**Pseudomonas aeruginosa fis (DNA-binding protein Fis) [A0A0H2ZIA5]**

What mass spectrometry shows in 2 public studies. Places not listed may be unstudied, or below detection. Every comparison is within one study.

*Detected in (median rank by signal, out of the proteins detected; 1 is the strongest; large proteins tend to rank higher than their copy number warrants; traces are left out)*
* cultured cells: no. 1800 of 3300 (2 studies, 660 to 2900)

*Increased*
* transition to carbon starvation (immediately after switch) vs 48 h nitrogen starvation [Pseudomonas aeruginosa UCBPP-PA14 cells in MOPS minimal medium]: 2.1x (n=4)
* nutrient-replete growth vs 48 h nitrogen starvation [Pseudomonas aeruginosa UCBPP-PA14 cells in MOPS minimal medium]: 6.6x (n=4)